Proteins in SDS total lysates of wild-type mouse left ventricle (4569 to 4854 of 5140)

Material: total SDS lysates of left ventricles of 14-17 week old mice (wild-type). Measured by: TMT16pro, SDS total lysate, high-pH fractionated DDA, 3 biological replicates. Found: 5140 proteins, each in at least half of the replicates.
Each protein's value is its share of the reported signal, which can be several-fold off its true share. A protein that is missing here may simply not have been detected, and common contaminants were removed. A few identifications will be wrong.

rank,symbol,name,abundance (ppm)
4569,Gtf2e2,General transcription factor IIE subunit 2,3.2
4570,Asap1,"Arf-GAP with SH3 domain, ANK repeat and PH domain-containing protein 1",3.2
4571,Vrk3,Serine/threonine-protein kinase VRK3,3.2
4572,Rnf31,E3 ubiquitin-protein ligase RNF31,3.2
4573,Prcp,Lysosomal Pro-X carboxypeptidase,3.2
4574,Ptpn12,Tyrosine-protein phosphatase non-receptor type 12,3.2
4575,Ces2e,Pyrethroid hydrolase Ces2e,3.2
4576,Uevld,Ubiquitin-conjugating enzyme E2 variant 3,3.2
4577,Tmed1,Transmembrane emp24 domain-containing protein 1,3.2
4578,Gemin5,Gem-associated protein 5,3.2
4579,Adss2,Adenylosuccinate synthetase isozyme 2,3.2
4580,Tmed8,Protein TMED8,3.2
4581,St3gal5,"Lactosylceramide alpha-2,3-sialyltransferase",3.2
4582,Scly,Selenocysteine lyase,3.2
4583,Ankzf1,tRNA endonuclease ANKZF1,3.2
4584,Nudt9,"ADP-ribose pyrophosphatase, mitochondrial",3.2
4585,Papola,Poly(A) polymerase alpha,3.2
4586,Bsdc1,BSD domain-containing protein 1,3.2
4587,Ccm2,Cerebral cavernous malformations protein 2 homolog,3.2
4588,Cyp2a4,Cytochrome P450 2A4,3.2
4589,Mtfmt,"Methionyl-tRNA formyltransferase, mitochondrial",3.1
4590,Napg,Gamma-soluble NSF attachment protein,3.1
4591,Far1,Fatty acyl-CoA reductase 1,3.1
4592,Chuk,Inhibitor of nuclear factor kappa-B kinase subunit alpha,3.1
4593,Morf4l2,Mortality factor 4-like protein 2,3.1
4594,Stx16,Syntaxin-16,3.1
4595,Fchsd2,F-BAR and double SH3 domains protein 2,3.1
4596,Src,Proto-oncogene tyrosine-protein kinase Src,3.1
4597,Abra,Actin-binding Rho-activating protein,3.1
4598,B3glct,"Beta-1,3-glucosyltransferase",3.1
4599,Proz,Vitamin K-dependent protein Z,3.1
4600,Rasgrf1,Ras-specific guanine nucleotide-releasing factor 1,3.1
4601,Mff,Mitochondrial fission factor,3.1
4602,Osbpl6,Oxysterol-binding protein-related protein 6,3.1
4603,Acad10,Acyl-CoA dehydrogenase family member 10,3.1
4604,Wdr12,Ribosome biogenesis protein WDR12,3.1
4605,Cbfb,Core-binding factor subunit beta,3.1
4606,Dnajc17,DnaJ homolog subfamily C member 17,3
4607,Usp20,Ubiquitin carboxyl-terminal hydrolase 20,3
4608,Dennd3,DENN domain-containing protein 3,3
4609,Oard1,ADP-ribose glycohydrolase OARD1,3
4610,Mthfr,Methylenetetrahydrofolate reductase (NADPH),3
4611,Gfpt2,Glutamine--fructose-6-phosphate aminotransferase [isomerizing] 2,3
4612,Ighv1-77,Immunoglobulin heavy variable 1-77,3
4613,Amfr,E3 ubiquitin-protein ligase AMFR,3
4614,Thoc3,THO complex subunit 3,3
4615,Sgk3,Serine/threonine-protein kinase Sgk3,3
4616,Mrpl43,Large ribosomal subunit protein mL43,3
4617,Mov10,Putative helicase MOV-10,3
4618,Fibp,Acidic fibroblast growth factor intracellular-binding protein,3
4619,Calcrl,Calcitonin gene-related peptide type 1 receptor,3
4620,Isca2,"Iron-sulfur cluster assembly 2 homolog, mitochondrial",3
4621,Parp14,Protein mono-ADP-ribosyltransferase PARP14,3
4622,Rbm6,RNA-binding motif protein 6,3
4623,Dnm3,Dynamin-3,2.9
4624,Cd109,CD109 antigen,2.9
4625,Rgs12,Regulator of G-protein signaling 12,2.9
4626,Loxl3,Lysyl oxidase homolog 3,2.9
4627,Cep152,Centrosomal protein of 152 kDa,2.9
4628,Znf638,Zinc finger protein 638,2.9
4629,Eps8l2,Epidermal growth factor receptor kinase substrate 8-like protein 2,2.9
4630,Wdr47,WD repeat-containing protein 47,2.9
4631,Gba2,Non-lysosomal glucosylceramidase,2.9
4632,Gmpr2,GMP reductase 2,2.9
4633,Phospho1,Phosphoethanolamine/phosphocholine phosphatase,2.9
4634,Pdss1,All trans-polyprenyl-diphosphate synthase PDSS1,2.9
4635,Khsrp,Far upstream element-binding protein 2,2.9
4636,Dnmt1,DNA (cytosine-5)-methyltransferase 1,2.9
4637,Tex264,Testis-expressed protein 264 homolog,2.9
4638,Ctss,Cathepsin S,2.9
4639,Man1b1,"Endoplasmic reticulum mannosyl-oligosaccharide 1,2-alpha-mannosidase",2.9
4640,Arl6,ADP-ribosylation factor-like protein 6,2.9
4641,Abhd5,1-acylglycerol-3-phosphate O-acyltransferase ABHD5,2.9
4642,Iglc2,Ig lambda-2 chain C region,2.9
4643,Pes1,Pescadillo homolog,2.8
4644,Shroom4,Protein Shroom4,2.8
4645,Mvb12a,Multivesicular body subunit 12A,2.8
4646,Tgfbr3,Transforming growth factor beta receptor type 3,2.8
4647,Zftraf1,Zinc finger TRAF-type-containing protein 1,2.8
4648,Nsun6,tRNA (cytosine(72)-C(5))-methyltransferase NSUN6,2.8
4649,Rab13,Ras-related protein Rab-13,2.8
4650,Vrk2,Serine/threonine-protein kinase VRK2,2.8
4651,Sorcs2,VPS10 domain-containing receptor SorCS2,2.8
4652,Grwd1,Glutamate-rich WD repeat-containing protein 1,2.8
4653,Crtap,Cartilage-associated protein,2.8
4654,P01654,Ig kappa chain V-III region PC 2880/PC 1229,2.8
4655,Entpd6,Ectonucleoside triphosphate diphosphohydrolase 6,2.8
4656,P01630,Ig kappa chain V-II region 7S34.1,2.8
4657,Narf,Nuclear prelamin A recognition factor,2.8
4658,Gdpgp1,GDP-D-glucose phosphorylase 1,2.8
4659,Magi1,"Membrane-associated guanylate kinase, WW and PDZ domain-containing protein 1",2.8
4660,Bop1,Ribosome biogenesis protein BOP1,2.8
4661,Cyth2,Cytohesin-2,2.8
4662,Dennd1a,DENN domain-containing protein 1A,2.8
4663,Tubgcp4,Gamma-tubulin complex component 4,2.8
4664,Nnt,"NAD(P) transhydrogenase, mitochondrial",2.8
4665,Tdrd7,Tudor domain-containing protein 7,2.8
4666,Mrps12,Small ribosomal subunit protein uS12m,2.7
4667,Igkv5-39,Immunoglobulin kappa variable 5-39,2.7
4668,Ano6,Anoctamin-6,2.7
4669,Ifih1,Interferon-induced helicase C domain-containing protein 1,2.7
4670,Chchd2l,Coiled-coil-helix-coiled-coil-helix domain-containing 2-like,2.7
4671,Cyth3,Cytohesin-3,2.7
4672,Ighv1-18,Immunoglobulin heavy variable V1-18,2.7
4673,Ints10,Integrator complex subunit 10,2.7
4674,Cd14,Monocyte differentiation antigen CD14,2.7
4675,Gkap1,G kinase-anchoring protein 1,2.7
4676,Synj2bp,Synaptojanin-2-binding protein,2.7
4677,Nav2,Neuron navigator 2,2.7
4678,Extl1,Exostosin-like 1,2.7
4679,Gsdma,Gasdermin-A,2.7
4680,Fig4,Polyphosphoinositide phosphatase,2.7
4681,Hgsnat,Heparan-alpha-glucosaminide N-acetyltransferase,2.7
4682,Man1a2,"Mannosyl-oligosaccharide 1,2-alpha-mannosidase IB",2.6
4683,Arhgef25,Rho guanine nucleotide exchange factor 25,2.6
4684,Cdc42bpg,Serine/threonine-protein kinase MRCK gamma,2.6
4685,Mettl16,RNA N(6)-adenosine-methyltransferase METTL16,2.6
4686,Sirt1,NAD-dependent protein deacetylase sirtuin-1,2.6
4687,Pnpla7,Patatin-like phospholipase domain-containing protein 7,2.6
4688,Nostrin,Nostrin,2.6
4689,Ptms,Parathymosin,2.6
4690,Wwc2,Protein WWC2,2.6
4691,Wdr18,WD repeat-containing protein 18,2.6
4692,Gypc,Glycophorin-C,2.6
4693,Q91WE4,UPF0729 protein C18orf32 homolog,2.6
4694,Dhps,Deoxyhypusine synthase,2.6
4695,Trmt11,tRNA (guanine(10)-N(2))-methyltransferase TRMT11,2.6
4696,Ighv10-1,Immunoglobulin heavy variable 10-1,2.6
4697,Gpsm1,G-protein-signaling modulator 1,2.6
4698,Tbc1d23,TBC1 domain family member 23,2.6
4699,Camk2b,Calcium/calmodulin-dependent protein kinase type II subunit beta,2.5
4700,Ighv1-53,Immunoglobulin heavy variable 1-53,2.5
4701,Capn5,Calpain-5,2.5
4702,Lrrc14b,Leucine-rich repeat-containing protein 14B,2.5
4703,Peak1,Inactive tyrosine-protein kinase PEAK1,2.5
4704,Qtrt2,Queuine tRNA-ribosyltransferase accessory subunit 2,2.5
4705,Cfdp1,Craniofacial development protein 1,2.5
4706,Kidins220,Kinase D-interacting substrate 220,2.5
4707,Mpp2,MAGUK p55 subfamily member 2,2.5
4708,Npr2,Atrial natriuretic peptide receptor 2,2.5
4709,Pdcd4,Programmed cell death protein 4,2.5
4710,Hdac3,Histone deacetylase 3,2.5
4711,Wdr91,WD repeat-containing protein 91,2.5
4712,Ighv7-3,Immunoglobulin heavy variable 7-3,2.5
4713,Mettl3,N(6)-adenosine-methyltransferase catalytic subunit METTL3,2.5
4714,Spp2,Secreted phosphoprotein 24,2.5
4715,Ercc2,General transcription and DNA repair factor IIH helicase subunit XPD,2.5
4716,Rfesd,Rieske domain-containing protein,2.4
4717,Btbd1,BTB/POZ domain-containing protein 1,2.4
4718,Tor1aip2,Torsin-1A-interacting protein 2,2.4
4719,Mix23,Protein MIX23,2.4
4720,St3gal6,"Type 2 lactosamine alpha-2,3-sialyltransferase",2.4
4721,Ddah1,"N(G),N(G)-dimethylarginine dimethylaminohydrolase 1",2.4
4722,Plbd1,Phospholipase B-like 1,2.4
4723,Igkv9-120,Immunoglobulin kappa chain variable 9-120,2.4
4724,Glrx2,"Glutaredoxin-2, mitochondrial",2.4
4725,Gorasp2,Golgi reassembly-stacking protein 2,2.4
4726,Ttl,Tubulin--tyrosine ligase,2.4
4727,Mdp1,Magnesium-dependent phosphatase 1,2.4
4728,Arsb,Arylsulfatase B,2.4
4729,Apaf1,Apoptotic protease-activating factor 1,2.4
4730,Derl2,Derlin-2,2.4
4731,Cmc1,COX assembly mitochondrial protein homolog,2.4
4732,Abcb9,ABC-type oligopeptide transporter ABCB9,2.4
4733,Plcb1,"1-phosphatidylinositol 4,5-bisphosphate phosphodiesterase beta-1",2.4
4734,RTRAF,"RNA transcription, translation and transport factor protein",2.4
4735,Commd7,COMM domain-containing protein 7,2.4
4736,Wdfy2,WD repeat and FYVE domain-containing protein 2,2.4
4737,Ighv8-8,Immunoglobulin heavy variable 8-8,2.4
4738,Samd9l,Sterile alpha motif domain-containing protein 9-like,2.4
4739,Trim35,E3 ubiquitin-protein ligase TRIM35,2.4
4740,Igkv12-44,Immunoglobulin kappa variable 12-44,2.4
4741,B4galt1,"Beta-1,4-galactosyltransferase 1",2.4
4742,Cln5,Bis(monoacylglycero)phosphate synthase CLN5,2.4
4743,Agap1,"Arf-GAP with GTPase, ANK repeat and PH domain-containing protein 1",2.4
4744,Arhgef40,Rho guanine nucleotide exchange factor 40,2.4
4745,Ppp4r2,Serine/threonine-protein phosphatase 4 regulatory subunit 2,2.3
4746,Atp9b,Probable phospholipid-transporting ATPase IIB,2.3
4747,Sphk2,Sphingosine kinase 2,2.3
4748,Pcdhb14,Protocadherin beta-14,2.3
4749,Bltp3b,Bridge-like lipid transfer protein family member 3B,2.3
4750,Slc25a19,Mitochondrial thiamine pyrophosphate carrier,2.3
4751,Ralbp1,RalA-binding protein 1,2.3
4752,Prkab1,5'-AMP-activated protein kinase subunit beta-1,2.3
4753,Epb41l1,Band 4.1-like protein 1,2.3
4754,Cdk17,Cyclin-dependent kinase 17,2.3
4755,Prp4k,Serine/threonine-protein kinase PRP4 homolog,2.3
4756,Clcn7,H(+)/Cl(-) exchange transporter 7,2.3
4757,Lgmn,Legumain,2.3
4758,Mrpl32,Large ribosomal subunit protein bL32m,2.3
4759,Fhip1b,FHF complex subunit HOOK-interacting protein 1B,2.3
4760,Pml,Protein PML,2.3
4761,Dusp23,Dual specificity protein phosphatase 23,2.3
4762,Gpc4,Glypican-4,2.3
4763,Hspb3,Heat shock protein beta-3,2.3
4764,Ighv11-1,Immunoglobulin heavy variable 11-1,2.3
4765,Nras,GTPase NRas,2.3
4766,Xpnpep2,Xaa-Pro aminopeptidase 2,2.3
4767,Gas6,Growth arrest-specific protein 6,2.3
4768,Gtf3c3,"General transcription factor IIIC, polypeptide 3",2.3
4769,Dpysl5,Dihydropyrimidinase-related protein 5,2.3
4770,Degs1,Sphingolipid delta(4)-desaturase DES1,2.2
4771,Dgka,Diacylglycerol kinase alpha,2.2
4772,Igkv16-104,Immunoglobulin kappa variable 16-104,2.2
4773,Ythdf1,YTH domain-containing family protein 1,2.2
4774,Stx17,Syntaxin-17,2.2
4775,Igbp1,Immunoglobulin-binding protein 1,2.2
4776,Selenoh,Selenoprotein H,2.2
4777,Pxmp2,Peroxisomal membrane protein 2,2.2
4778,Rngtt,mRNA-capping enzyme,2.2
4779,Tbx20,T-box transcription factor TBX20,2.2
4780,Syn1,Synapsin-1,2.2
4781,Rab31,Ras-related protein Rab-31,2.2
4782,Dcaf5,DDB1- and CUL4-associated factor 5,2.2
4783,Rab33b,Ras-related protein Rab-33B,2.2
4784,Twnk,Twinkle mtDNA helicase,2.2
4785,Trim56,E3 ubiquitin-protein ligase TRIM56,2.2
4786,Ybx1,Y-box-binding protein 1,2.2
4787,Tor1b,Torsin-1B,2.2
4788,Cyb5d2,Neuferricin,2.2
4789,Igkv6-32,Immunoglobulin kappa variable 6-32,2.2
4790,Casp1,Caspase-1,2.2
4791,Ap1s1,AP-1 complex subunit sigma-1A,2.2
4792,D2hgdh,"D-2-hydroxyglutarate dehydrogenase, mitochondrial",2.2
4793,Anp32e,Acidic leucine-rich nuclear phosphoprotein 32 family member E,2.2
4794,Gga3,ADP-ribosylation factor-binding protein GGA3,2.2
4795,Fhit,Bis(5'-adenosyl)-triphosphatase,2.2
4796,Ncdn,Neurochondrin,2.1
4797,Polr1c,DNA-directed RNA polymerases I and III subunit RPAC1,2.1
4798,Dennd5b,DENN domain-containing protein 5B,2.1
4799,Aplp2,Amyloid beta precursor like protein 2,2.1
4800,Hint1,Adenosine 5'-monophosphoramidase HINT1,2.1
4801,Lgals3bp,Galectin-3-binding protein,2.1
4802,Igkv8-24,Immunoglobulin kappa chain variable 8-24,2.1
4803,Iws1,Protein IWS1 homolog,2.1
4804,Eogt,EGF domain-specific O-linked N-acetylglucosamine transferase,2.1
4805,Inpp5b,"Type II inositol 1,4,5-trisphosphate 5-phosphatase",2.1
4806,Nop16,Nucleolar protein 16,2.1
4807,Tle3,Transducin-like enhancer protein 3,2.1
4808,Ighv1-78,Immunoglobulin heavy variable 1-78,2.1
4809,Pea15,Astrocytic phosphoprotein PEA-15,2.1
4810,Rgl3,Ral guanine nucleotide dissociation stimulator-like 3,2.1
4811,Cep85,Centrosomal protein of 85 kDa,2.1
4812,P01675,Ig kappa chain V-VI region XRPC 44,2.1
4813,Ctsf,Cathepsin F,2.1
4814,Paox,Peroxisomal N(1)-acetyl-spermine/spermidine oxidase,2.1
4815,Eif4e2,Eukaryotic translation initiation factor 4E type 2,2.1
4816,Pde8a,"High affinity cAMP-specific and IBMX-insensitive 3',5'-cyclic phosphodiesterase 8A",2.1
4817,Ccnd2,G1/S-specific cyclin-D2,2.1
4818,Shroom3,Protein Shroom3,2.1
4819,Letmd1,LETM1 domain-containing protein 1,2
4820,Ppp1r18,Phostensin,2
4821,Zfyve26,Zinc finger FYVE domain-containing protein 26,2
4822,Wdr46,WD repeat-containing protein 46,2
4823,Rnf2,E3 ubiquitin-protein ligase RING2,2
4824,Pnp2,Purine nucleoside phosphorylase,2
4825,Tmem63a,Mechanosensitive cation channel TMEM63A,2
4826,Zc3h14,Zinc finger CCCH domain-containing protein 14,2
4827,Cstb,Cystatin-B,2
4828,Arnt,Aryl hydrocarbon receptor nuclear translocator,2
4829,Ifrd2,Interferon-related developmental regulator 2,2
4830,Saysd1,SAYSvFN domain-containing protein 1,2
4831,Ube3b,Ubiquitin-protein ligase E3B,2
4832,Ints8,Integrator complex subunit 8,2
4833,Spg21,Maspardin,2
4834,Trak2,"Trafficking protein, kinesin-binding 2",2
4835,Med27,Mediator of RNA polymerase II transcription subunit 27,2
4836,Raf1,RAF proto-oncogene serine/threonine-protein kinase,2
4837,Eif1,Eukaryotic translation initiation factor 1,2
4838,Gxylt1,Glucoside xylosyltransferase 1,2
4839,Mcrip2,MAPK regulated corepressor interacting protein 2,2
4840,Pts,6-pyruvoyl tetrahydrobiopterin synthase,2
4841,Th,Tyrosine 3-monooxygenase,2
4842,Bfar,Bifunctional apoptosis regulator,2
4843,Pex3,Peroxisomal biogenesis factor 3,2
4844,Lmtk2,Serine/threonine-protein kinase LMTK2,2
4845,Lipc,Hepatic triacylglycerol lipase,1.9
4846,Ppp1r10,Serine/threonine-protein phosphatase 1 regulatory subunit 10,1.9
4847,Gm7298,Predicted gene 7298,1.9
4848,Obp1b,Odorant-binding protein 1b,1.9
4849,Ighv9-3,Immunoglobulin heavy variable V9-3,1.9
4850,Igkv8-19,Immunoglobulin kappa variable 8-19,1.9
4851,Sh3bgrl2,SH3 domain-binding glutamic acid-rich-like protein 2,1.9
4852,Arfrp1,ADP-ribosylation factor-related protein 1,1.9
4853,Nudt14,Uridine diphosphate glucose pyrophosphatase NUDT14,1.9
4854,Trmt2a,tRNA (uracil-5-)-methyltransferase homolog A,1.9